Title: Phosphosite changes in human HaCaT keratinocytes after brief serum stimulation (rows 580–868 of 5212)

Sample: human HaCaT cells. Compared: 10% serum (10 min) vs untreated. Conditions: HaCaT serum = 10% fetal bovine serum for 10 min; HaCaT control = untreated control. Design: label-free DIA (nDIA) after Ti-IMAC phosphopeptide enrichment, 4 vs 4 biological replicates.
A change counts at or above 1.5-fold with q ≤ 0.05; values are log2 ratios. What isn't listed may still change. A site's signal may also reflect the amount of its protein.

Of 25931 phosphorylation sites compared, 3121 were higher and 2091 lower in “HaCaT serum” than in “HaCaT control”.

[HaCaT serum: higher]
Gene name	Site	Protein id	Protein name	Log2 ratio	Replicates agreeing
MTUS1	S199	Q9ULD2	Microtubule-associated tumor suppressor 1	+5.4	4/4
JMY	S888	Q8N9B5	Junction-mediating and -regulatory protein	+5.4	4/4
SLC4A7	S86	Q9Y6M7	Sodium bicarbonate cotransporter 3	+5.4	4/4
BRD1	S803	O95696	Bromodomain-containing protein 1	+5.4	4/4
ZNF646	S1775	O15015	Zinc finger protein 646	+5.4	4/4
OSBPL10	S209	Q9BXB5	Oxysterol-binding protein-related protein 10	+5.4	4/4
RPS6KA3	Y580	P51812	Ribosomal protein S6 kinase alpha-3	+5.4	4/4
ARPP19	S2	P56211	cAMP-regulated phosphoprotein 19	+5.4	4/4
SHROOM3	S1118	Q8TF72	Protein Shroom3	+5.4	4/4
ARID1B	S508	Q8NFD5	AT-rich interactive domain-containing protein 1B	+5.4	4/4
NEDD4L	Y485	Q96PU5	E3 ubiquitin-protein ligase NEDD4-like	+5.4	4/4
MACF1	S1376	Q9UPN3	Microtubule-actin cross-linking factor 1, isoforms 1/2/3/4/5	+5.4	4/4
TARDBP	S292	Q13148	TAR DNA-binding protein 43	+5.4	4/4
TNRC18	S1878	O15417	Trinucleotide repeat-containing gene 18 protein	+5.4	4/4
SNTB2	S208	Q13425	Beta-2-syntrophin	+5.4	4/4
PHLDB1	S664	Q86UU1	Pleckstrin homology-like domain family B member 1	+5.4	4/4
TAF9	S149	Q16594	Transcription initiation factor TFIID subunit 9	+5.4	4/4
PHF3	S1758	Q92576	PHD finger protein 3	+5.4	4/4
SETD1A	T1167	O15047	Histone-lysine N-methyltransferase SETD1A	+5.3	4/4
ILDR1	T355	Q86SU0	Immunoglobulin-like domain-containing receptor 1	+5.3	4/4
NHSL1	T1392	Q5SYE7	NHS-like protein 1	+5.3	4/4
DCAF10	S349	Q5QP82	DDB1- and CUL4-associated factor 10	+5.3	4/4
CDAN1	S285	Q8IWY9	Codanin-1	+5.3	4/4
IKZF2	S256	Q9UKS7	Zinc finger protein Helios	+5.3	4/4
RIF1	S2205	Q5UIP0	Telomere-associated protein RIF1	+5.3	4/4
NAV3	S1730	Q8IVL0	Neuron navigator 3	+5.3	4/4
USP8	T351	P40818	Ubiquitin carboxyl-terminal hydrolase 8	+5.3	4/4
EHBP1	S1019	Q8NDI1	EH domain-binding protein 1	+5.3	4/4
IRS2	S679	Q9Y4H2	Insulin receptor substrate 2	+5.3	4/4
RIF1	T1806	Q5UIP0	Telomere-associated protein RIF1	+5.3	4/4
CAMSAP2	S862	Q08AD1	Calmodulin-regulated spectrin-associated protein 2	+5.3	4/4
PHF21A	S447	Q96BD5	PHD finger protein 21A	+5.3	4/4
RANBP10	S361	Q6VN20	Ran-binding protein 10	+5.3	4/4
CHD6	S13	Q8TD26	Chromodomain-helicase-DNA-binding protein 6	+5.2	4/4
SIPA1L1	S288	O43166	Signal-induced proliferation-associated 1-like protein 1	+5.2	4/4
TPR	T2137	P12270	Nucleoprotein TPR	+5.2	4/4
PTK2	S716	Q05397	Focal adhesion kinase 1	+5.2	4/4
CNKSR1	S565	Q969H4	Connector enhancer of kinase suppressor of ras 1	+5.2	4/4
STX5	S250	Q13190	Syntaxin-5	+5.2	4/4
TCEA1	S81	P23193	Transcription elongation factor A protein 1	+5.2	4/4
ZNF251	T582	Q9BRH9	Zinc finger protein 251	+5.2	4/4
IQCJ-SCHIP1	S406	B3KU38	IQCJ-SCHIP1 readthrough transcript protein	+5.2	4/4
ZFYVE26	S1275	Q68DK2	Zinc finger FYVE domain-containing protein 26	+5.2	4/4
CPSF7	S415	Q8N684	Cleavage and polyadenylation specificity factor subunit 7	+5.2	4/4
LRRC8B	S184	Q6P9F7	Volume-regulated anion channel subunit LRRC8B	+5.2	4/4
PTPN13	T1464	Q12923	Tyrosine-protein phosphatase non-receptor type 13	+5.2	4/4
DAB2IP	S728	Q5VWQ8	Disabled homolog 2-interacting protein	+5.2	4/4
YTHDC2	S1191	Q9H6S0	3'-5' RNA helicase YTHDC2	+5.2	4/4
MED24	S882	O75448	Mediator of RNA polymerase II transcription subunit 24	+5.2	4/4
LMNB1	S284	P20700	Lamin-B1	+5.2	4/4
ATXN1L	S615	P0C7T5	Ataxin-1-like	+5.1	4/4
PACS1	S320	Q6VY07	Phosphofurin acidic cluster sorting protein 1	+5.1	4/4
TAB2	S350	Q9NYJ8	TGF-beta-activated kinase 1 and MAP3K7-binding protein 2	+5.1	4/4
OSBPL10	S188	Q9BXB5	Oxysterol-binding protein-related protein 10	+5.1	4/4
TRERF1	S715	Q96PN7	Transcriptional-regulating factor 1	+5.1	4/4
NSD1	S760	Q96L73	Histone-lysine N-methyltransferase, H3 lysine-36 specific	+5.1	4/4
DDX17	S571	Q92841	Probable ATP-dependent RNA helicase DDX17	+5.1	4/4
RBMX	S337	P38159	RNA-binding motif protein, X chromosome	+5.1	4/4
ARID4B	S666	Q4LE39	AT-rich interactive domain-containing protein 4B	+5.1	4/4
FAM120C	S979	Q9NX05	Constitutive coactivator of PPAR-gamma-like protein 2	+5.1	4/4
RAB11FIP5	S395	Q9BXF6	Rab11 family-interacting protein 5	+5.1	4/4
UBE2O	S515	Q9C0C9	(E3-independent) E2 ubiquitin-conjugating enzyme	+5.1	4/4
TCF12	S333	Q99081	Transcription factor 12	+5.1	4/4
MICALL1	S309	Q8N3F8	MICAL-like protein 1	+5.1	4/4
MACO1	S634	Q8N5G2	Macoilin	+5.0	4/4
RGS10	S16	O43665	Regulator of G-protein signaling 10	+5.0	4/4
INAVA	S340	Q3KP66	Innate immunity activator protein	+5.0	4/4
ZZEF1	S1537	O43149	Zinc finger ZZ-type and EF-hand domain-containing protein 1	+5.0	4/4
DOCK1	T1772	Q14185	Dedicator of cytokinesis protein 1	+5.0	4/4
WASHC2A	S284	Q641Q2	WASH complex subunit 2A	+5.0	4/4
CUX1	S1216	P39880	Homeobox protein cut-like 1	+5.0	4/4
AHNAK	S3483	Q09666	Neuroblast differentiation-associated protein AHNAK	+5.0	4/4
LRCH4	S521	O75427	Leucine-rich repeat and calponin homology domain-containing protein 4	+5.0	4/4
RICTOR	T1198	Q6R327	Rapamycin-insensitive companion of mTOR	+5.0	4/4
ELOA	S137	Q14241	Elongin-A	+5.0	4/4
BICD2	S615	Q8TD16	Protein bicaudal D homolog 2	+5.0	4/4
DNAH8	S343	Q96JB1	Dynein axonemal heavy chain 8	+5.0	4/4
GAB2	S543	Q9UQC2	GRB2-associated-binding protein 2	+5.0	4/4
RAPGEF6	S1070	Q8TEU7	Rap guanine nucleotide exchange factor 6	+5.0	4/4
DENND2C	S221	Q68D51	DENN domain-containing protein 2C	+5.0	4/4
FRS2	S354	Q8WU20	Fibroblast growth factor receptor substrate 2	+5.0	4/4
CCNT1	S564	O60563	Cyclin-T1	+5.0	4/4
LRRC41	T327	Q15345	Leucine-rich repeat-containing protein 41	+5.0	4/4
SSRP1	S349	Q08945	FACT complex subunit SSRP1	+5.0	4/4
PTPN3	S441	P26045	Tyrosine-protein phosphatase non-receptor type 3	+5.0	4/4
DLGAP5	S332	Q15398	Disks large-associated protein 5	+5.0	4/4
RBM14	S280	Q96PK6	RNA-binding protein 14	+5.0	4/4
ZNF106	S859	Q9H2Y7	Zinc finger protein 106	+5.0	4/4
ASCC3	S298	Q8N3C0	Activating signal cointegrator 1 complex subunit 3	+5.0	4/4
MISP	S471	Q8IVT2	Mitotic interactor and substrate of PLK1	+5.0	4/4
CKAP5	S1861	Q14008	Cytoskeleton-associated protein 5	+5.0	4/4
AKT1	Y474	P31749	RAC-alpha serine/threonine-protein kinase	+4.9	4/4
CABIN1	T1927	Q9Y6J0	Calcineurin-binding protein cabin-1	+4.9	4/4
PRDM2	S421	Q13029	PR domain zinc finger protein 2	+4.9	4/4
CBLL1	S290	Q75N03	E3 ubiquitin-protein ligase Hakai	+4.9	4/4
KIAA0930	S279	Q6ICG6	Uncharacterized protein KIAA0930	+4.9	4/4
PABIR1	T47	Q96E09	PPP2R1A-PPP2R2A-interacting phosphatase regulator 1	+4.9	4/4
ATG2B	S495	Q96BY7	Autophagy-related protein 2 homolog B	+4.9	4/4
PCNP	S147	Q8WW12	PEST proteolytic signal-containing nuclear protein	+4.9	4/4
STIM1	S521	Q13586	Stromal interaction molecule 1	+4.9	4/4
FRS2	S211	Q8WU20	Fibroblast growth factor receptor substrate 2	+4.9	4/4
MKNK1	T385	Q9BUB5	MAP kinase-interacting serine/threonine-protein kinase 1	+4.9	4/4
EPS15L1	S708	Q9UBC2	Epidermal growth factor receptor substrate 15-like 1	+4.9	4/4
MAPK1	T190	P28482	Mitogen-activated protein kinase 1	+4.9	4/4
LRCH2	S521	Q5VUJ6	Leucine-rich repeat and calponin homology domain-containing protein 2	+4.9	4/4
KIF7	S895	Q2M1P5	Kinesin-like protein KIF7	+4.9	4/4
ZNF326	S91	Q5BKZ1	DBIRD complex subunit ZNF326	+4.9	4/4
GIGYF2	S650	Q6Y7W6	GRB10-interacting GYF protein 2	+4.9	4/4
RNF169	S693	Q8NCN4	E3 ubiquitin-protein ligase RNF169	+4.9	4/4
MED13	S823	Q9UHV7	Mediator of RNA polymerase II transcription subunit 13	+4.9	4/4
ZBTB3	S213	Q9H5J0	Zinc finger and BTB domain-containing protein 3	+4.9	4/4
RBBP8	S593	Q99708	DNA endonuclease RBBP8	+4.9	4/4
TBC1D17	S613	Q9HA65	TBC1 domain family member 17	+4.9	4/4
SETD1B	T1558	Q9UPS6	Histone-lysine N-methyltransferase SETD1B	+4.8	4/4
POM121C	S935	A8CG34	Nuclear envelope pore membrane protein POM 121C	+4.8	4/4
YTHDC2	S1184	Q9H6S0	3'-5' RNA helicase YTHDC2	+4.8	4/4
TGM1	T22	P22735	Protein-glutamine gamma-glutamyltransferase K	+4.8	4/4
ARHGAP27	S84	Q6ZUM4	Rho GTPase-activating protein 27	+4.8	4/4
SENP2	S333	Q9HC62	Sentrin-specific protease 2	+4.8	4/4
DOCK5	S1789	Q9H7D0	Dedicator of cytokinesis protein 5	+4.8	4/4
NHSL1	S1523	Q5SYE7	NHS-like protein 1	+4.8	4/4
MAVS	S373	Q7Z434	Mitochondrial antiviral-signaling protein	+4.8	4/4
ERF	T3	P50548	ETS domain-containing transcription factor ERF	+4.8	4/4
GTF2I	T703	P78347	General transcription factor II-I	+4.8	4/4
LARP4	T595	Q71RC2	La-related protein 4	+4.8	4/4
TP53	S260	P04637	Cellular tumor antigen p53	+4.8	4/4
E2F8	T43	A0AVK6	Transcription factor E2F8	+4.8	4/4
RPS6KA1	T359	Q15418	Ribosomal protein S6 kinase alpha-1	+4.8	4/4
MIGA2	T218	Q7L4E1	Mitoguardin 2	+4.8	4/4
LRRFIP1	S766	Q32MZ4	Leucine-rich repeat flightless-interacting protein 1	+4.8	4/4
DGKH	S56	Q86XP1	Diacylglycerol kinase eta	+4.8	4/4
NCKIPSD	S122	Q9NZQ3	NCK-interacting protein with SH3 domain	+4.8	4/4
TRIM33	S622	Q9UPN9	E3 ubiquitin-protein ligase TRIM33	+4.8	4/4
PRRC2B	S1153	Q5JSZ5	Protein PRRC2B	+4.8	4/4
UTP25	S10	Q68CQ4	U3 small nucleolar RNA-associated protein 25 homolog	+4.8	4/4
LRRC41	S276	Q15345	Leucine-rich repeat-containing protein 41	+4.8	4/4
HECTD4	S1139	Q9Y4D8	Probable E3 ubiquitin-protein ligase HECTD4	+4.8	4/4
LMNB2	S301	Q03252	Lamin-B2	+4.8	4/4
EIF4H	T217	Q15056	Eukaryotic translation initiation factor 4H	+4.7	4/4
YTHDC2	S1202	Q9H6S0	3'-5' RNA helicase YTHDC2	+4.7	4/4
ROBO1	T942	Q9Y6N7	Roundabout homolog 1	+4.7	4/4
NCOA6	S2018	Q14686	Nuclear receptor coactivator 6	+4.7	4/4
LRRFIP1	S300	Q32MZ4	Leucine-rich repeat flightless-interacting protein 1	+4.7	4/4
DDI2	S194	Q5TDH0	Protein DDI1 homolog 2	+4.7	4/4

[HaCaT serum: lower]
Symbol	Site	Protein id	Name	Log2 ratio	Replicates agreeing
FILIP1L	S1082	Q4L180	Filamin A-interacting protein 1-like	-4.7	4/4
MARK3	T536	P27448	MAP/microtubule affinity-regulating kinase 3	-4.7	4/4
CUX1	S652	P39880	Homeobox protein cut-like 1	-4.7	4/4
LUC7L2	S384	Q9Y383	Putative RNA-binding protein Luc7-like 2	-4.6	4/4
DONSON	S9	Q9NYP3	Protein downstream neighbor of Son	-4.6	4/4
CASC3	T440	O15234	Protein CASC3	-4.6	4/4
SIN3A	Y272	Q96ST3	Paired amphipathic helix protein Sin3a	-4.6	4/4
EEIG2	S350	Q5T8I3	EEIG family member 2	-4.6	4/4
HIVEP1	S577	P15822	Zinc finger protein 40	-4.6	4/4
ARHGAP45	S25	Q92619	Rho GTPase-activating protein 45	-4.6	4/4
PRKD3	S27	O94806	Serine/threonine-protein kinase D3	-4.6	4/4
SEC23IP	S126	Q9Y6Y8	SEC23-interacting protein	-4.6	4/4
EPS15	T777	P42566	Epidermal growth factor receptor substrate 15	-4.6	4/4
COBLL1	S226	Q53SF7	Cordon-bleu protein-like 1	-4.6	4/4
ZNF526	S190	Q8TF50	Zinc finger protein 526	-4.6	4/4
LCA5	S42	Q86VQ0	Lebercilin	-4.6	4/4
MKI67	T2692	P46013	Proliferation marker protein Ki-67	-4.6	4/4
ASAP1	S1008	Q9ULH1	Arf-GAP with SH3 domain, ANK repeat and PH domain-containing protein 1	-4.5	4/4
EIF3A	S1198	Q14152	Eukaryotic translation initiation factor 3 subunit A	-4.5	4/4
ZFPM1	S638	Q8IX07	Zinc finger protein ZFPM1	-4.5	4/4
FBXO42	S587	Q6P3S6	F-box only protein 42	-4.5	4/4
PTPN21	S660	Q16825	Tyrosine-protein phosphatase non-receptor type 21	-4.5	4/4
CXXC1	S224	Q9P0U4	CXXC-type zinc finger protein 1	-4.5	4/4
TNKS1BP1	S1181	Q9C0C2	182 kDa tankyrase-1-binding protein	-4.5	4/4
RASAL2	T941	Q9UJF2	Ras GTPase-activating protein nGAP	-4.5	4/4
MCM4	T7	P33991	DNA replication licensing factor MCM4	-4.5	4/4
EVI5L	S65	Q96CN4	EVI5-like protein	-4.5	4/4
MARK1	S588	Q9P0L2	Serine/threonine-protein kinase MARK1	-4.5	4/4
RPS14	S139	P62263	Small ribosomal subunit protein uS11	-4.5	4/4
HUWE1	S3760	Q7Z6Z7	E3 ubiquitin-protein ligase HUWE1	-4.5	4/4
SLCO4A1	T27	Q96BD0	Solute carrier organic anion transporter family member 4A1	-4.4	4/4
VCPIP1	S994	Q96JH7	Deubiquitinating protein VCPIP1	-4.4	4/4
MRTFA	T447	Q969V6	Myocardin-related transcription factor A	-4.4	4/4
TIAM1	S284	Q13009	Rho guanine nucleotide exchange factor TIAM1	-4.4	4/4
GPRIN1	S104	Q7Z2K8	G protein-regulated inducer of neurite outgrowth 1	-4.4	4/4
EEF2	S502	P13639	Elongation factor 2	-4.4	4/4
MAP2	T1631	P11137	Microtubule-associated protein 2	-4.4	4/4
AGAP3	T324	Q96P47	Arf-GAP with GTPase, ANK repeat and PH domain-containing protein 3	-4.4	4/4
ZNF638	S1401	Q14966	Zinc finger protein 638	-4.4	4/4
TEDC1	S35	Q86SX3	Tubulin epsilon and delta complex protein 1	-4.4	4/4
MARK3	S390	P27448	MAP/microtubule affinity-regulating kinase 3	-4.4	4/4
BCAR1	S134	P56945	Breast cancer anti-estrogen resistance protein 1	-4.4	4/4
UNC5B	S471	Q8IZJ1	Netrin receptor UNC5B	-4.4	4/4
CLCC1	S532	Q96S66	Chloride channel CLIC-like protein 1	-4.4	4/4
SLCO4A1	T37	Q96BD0	Solute carrier organic anion transporter family member 4A1	-4.4	4/4
NAA80	S217	Q93015	N-alpha-acetyltransferase 80	-4.4	4/4
RASAL2	T734	Q9UJF2	Ras GTPase-activating protein nGAP	-4.3	4/4
SLF2	Y656	Q8IX21	SMC5-SMC6 complex localization factor protein 2	-4.3	4/4
NASP	S246	P49321	Nuclear autoantigenic sperm protein	-4.3	4/4
CHTF18	S405	Q8WVB6	Chromosome transmission fidelity protein 18 homolog	-4.3	4/4
CHERP	S857	Q8IWX8	Calcium homeostasis endoplasmic reticulum protein	-4.3	4/4
DENND5A	T1079	Q6IQ26	DENN domain-containing protein 5A	-4.3	4/4
EXOC2	S404	Q96KP1	Exocyst complex component 2	-4.3	4/4
CDC23	T582	Q9UJX2	Cell division cycle protein 23 homolog	-4.3	4/4
SRRM2	S1893	Q9UQ35	Serine/arginine repetitive matrix protein 2	-4.3	4/4
SLC1A4	S527	P43007	Neutral amino acid transporter A	-4.3	4/4
FLG	S2455	P20930	Filaggrin	-4.3	4/4
SH3KBP1	S587	Q96B97	SH3 domain-containing kinase-binding protein 1	-4.3	4/4
ZNF467	S14	Q7Z7K2	Zinc finger protein 467	-4.3	4/4
MAP3K4	T1494	Q9Y6R4	Mitogen-activated protein kinase kinase kinase 4	-4.3	4/4
TSPYL1	S26	Q9H0U9	Testis-specific Y-encoded-like protein 1	-4.3	4/4
TRIO	S2499	O75962	Triple functional domain protein	-4.3	4/4
PTPN21	S538	Q16825	Tyrosine-protein phosphatase non-receptor type 21	-4.3	4/4
APC	S908	P25054	Adenomatous polyposis coli protein	-4.3	4/4
PALM	T141	O75781	Paralemmin-1	-4.3	4/4
MYO1C	T1046	O00159	Unconventional myosin-Ic	-4.2	4/4
NCCRP1	S28	Q6ZVX7	F-box only protein 50	-4.2	4/4
KRT5	T19	P13647	Keratin, type II cytoskeletal 5	-4.2	4/4
MAVS	S275	Q7Z434	Mitochondrial antiviral-signaling protein	-4.2	4/4
MAST4	S268	O15021	Microtubule-associated serine/threonine-protein kinase 4	-4.2	4/4
KIF5B	T405	P33176	Kinesin-1 heavy chain	-4.2	4/4
SIPA1L1	S1087	O43166	Signal-induced proliferation-associated 1-like protein 1	-4.2	4/4
ZNF318	S692	Q5VUA4	Zinc finger protein 318	-4.2	4/4
POLR2A	T1885	P24928	DNA-directed RNA polymerase II subunit RPB1	-4.2	4/4
NEK9	S829	Q8TD19	Serine/threonine-protein kinase Nek9	-4.2	4/4
MARK1	S475	Q9P0L2	Serine/threonine-protein kinase MARK1	-4.2	4/4
PALM	T145	O75781	Paralemmin-1	-4.1	4/4
KMT2A	S2955	Q03164	Histone-lysine N-methyltransferase 2A	-4.1	4/4
RALBP1	S11	Q15311	RalA-binding protein 1	-4.1	4/4
RIN3	S524	Q8TB24	Ras and Rab interactor 3	-4.1	4/4
MISP	S269	Q8IVT2	Mitotic interactor and substrate of PLK1	-4.1	4/4
PLEKHA5	T868	Q9HAU0	Pleckstrin homology domain-containing family A member 5	-4.1	4/4
AKAP13	S1559	Q12802	A-kinase anchor protein 13	-4.1	4/4
MICAL3	S1674	Q7RTP6	[F-actin]-monooxygenase MICAL3	-4.1	4/4
SHANK2	S499	Q9UPX8	SH3 and multiple ankyrin repeat domains protein 2	-4.1	4/4
DISP2	S1263	A7MBM2	Protein dispatched homolog 2	-4.1	4/4
RC3H1	S462	Q5TC82	Roquin-1	-4.1	4/4
TSC1	T1047	Q92574	Hamartin	-4.1	4/4
ERCC6L	S980	Q2NKX8	DNA excision repair protein ERCC-6-like	-4.1	4/4
BACH1	S388	O14867	Transcription regulator protein BACH1	-4.1	4/4
RAB11FIP5	S283	Q9BXF6	Rab11 family-interacting protein 5	-4.1	4/4
CEP170B	S512	Q9Y4F5	Centrosomal protein of 170 kDa protein B	-4.1	4/4
NAV1	T1170	Q8NEY1	Neuron navigator 1	-4.1	4/4
SIPA1L3	T1387	O60292	Signal-induced proliferation-associated 1-like protein 3	-4.1	4/4
CDS2	S47	O95674	Phosphatidate cytidylyltransferase 2	-4.1	4/4
CAMSAP3	T445	Q9P1Y5	Calmodulin-regulated spectrin-associated protein 3	-4.0	4/4
CRAMP1	S307	Q96RY5	Protein cramped-like	-4.0	4/4
ZNF318	T1847	Q5VUA4	Zinc finger protein 318	-4.0	4/4
FGFR3	S408	P22607	Fibroblast growth factor receptor 3	-4.0	4/4
PRRC2B	S222	Q5JSZ5	Protein PRRC2B	-4.0	4/4
PTPRU	S848	Q92729	Receptor-type tyrosine-protein phosphatase U	-4.0	4/4
ARFIP1	S69	P53367	Arfaptin-1	-4.0	4/4
ZC3H12A	S359	Q5D1E8	Endoribonuclease ZC3H12A	-4.0	4/4
POLR3E	Y30	Q9NVU0	DNA-directed RNA polymerase III subunit RPC5	-4.0	4/4
NHSL3	Y525	Q9P206	NHS-like protein 3	-4.0	4/4
STK36	S360	Q9NRP7	Serine/threonine-protein kinase 36	-4.0	4/4
CDC20	T55	Q12834	Cell division cycle protein 20 homolog	-4.0	4/4
CIT	T1345	O14578	Citron Rho-interacting kinase	-4.0	4/4
SYNJ1	S1345	O43426	Synaptojanin-1	-4.0	4/4
GBF1	S992	Q92538	Golgi-specific brefeldin A-resistance guanine nucleotide exchange factor 1	-4.0	4/4
PRRC2B	Y1491	Q5JSZ5	Protein PRRC2B	-4.0	4/4
ANAPC1	S341	Q9H1A4	Anaphase-promoting complex subunit 1	-4.0	4/4
CABLES1	S73	Q8TDN4	CDK5 and ABL1 enzyme substrate 1	-4.0	4/4
ABL1	S683	P00519	Tyrosine-protein kinase ABL1	-4.0	4/4
PDPK1	S25	O15530	3-phosphoinositide-dependent protein kinase 1	-4.0	4/4
CEBPZ	T951	Q03701	CCAAT/enhancer-binding protein zeta	-3.9	4/4
DNM1	S778	Q05193	Dynamin-1	-3.9	4/4
GPATCH8	T1115	Q9UKJ3	G patch domain-containing protein 8	-3.9	4/4
ARAF	T253	P10398	Serine/threonine-protein kinase A-Raf	-3.9	4/4
MARK2	T467	Q7KZI7	Serine/threonine-protein kinase MARK2	-3.9	4/4
PHKA2	S979	P46019	Phosphorylase b kinase regulatory subunit alpha, liver isoform	-3.9	4/4
SCD	T166	O00767	Stearoyl-CoA desaturase	-3.9	4/4
ARHGAP39	S286	Q9C0H5	Rho GTPase-activating protein 39	-3.9	4/4
DOCK7	S625	Q96N67	Dedicator of cytokinesis protein 7	-3.9	4/4
VSNL1	S177	P62760	Visinin-like protein 1	-3.9	4/4
TSC22D4	T57	Q9Y3Q8	TSC22 domain family protein 4	-3.9	4/4
BUB1	T452	O43683	Mitotic checkpoint serine/threonine-protein kinase BUB1	-3.9	4/4
MYCBP2	S2985	O75592	E3 ubiquitin-protein ligase MYCBP2	-3.9	4/4
MAML2	S491	Q8IZL2	Mastermind-like protein 2	-3.9	4/4
PER2	S77	O15055	Period circadian protein homolog 2	-3.9	4/4
RAB3IP	S263	Q96QF0	Rab-3A-interacting protein	-3.9	4/4
MAPK7	T733	Q13164	Mitogen-activated protein kinase 7	-3.9	4/4
GRIP1	S773	Q9Y3R0	Glutamate receptor-interacting protein 1	-3.9	4/4
NIBAN2	S624	Q96TA1	Protein Niban 2	-3.9	4/4
RTP4	S187	Q96DX8	Receptor-transporting protein 4	-3.9	4/4
WDR7	S1152	Q9Y4E6	WD repeat-containing protein 7	-3.9	4/4
INVS	S658	Q9Y283	Inversin	-3.9	4/4
USP39	S46	Q53GS9	Ubiquitin carboxyl-terminal hydrolase 39	-3.9	4/4
PCLO	S656	Q9Y6V0	Protein piccolo	-3.8	4/4
HDAC5	S469	Q9UQL6	Histone deacetylase 5	-3.8	4/4
KSR1	T274	Q8IVT5	Kinase suppressor of Ras 1	-3.8	4/4
RAPGEF6	S1236	Q8TEU7	Rap guanine nucleotide exchange factor 6	-3.8	4/4
KMT2C	S4263	Q8NEZ4	Histone-lysine N-methyltransferase 2C	-3.8	4/4
MYBBP1A	S1290	Q9BQG0	Myb-binding protein 1A	-3.8	4/4
TTC7A	T693	Q9ULT0	Tetratricopeptide repeat protein 7A	-3.8	4/4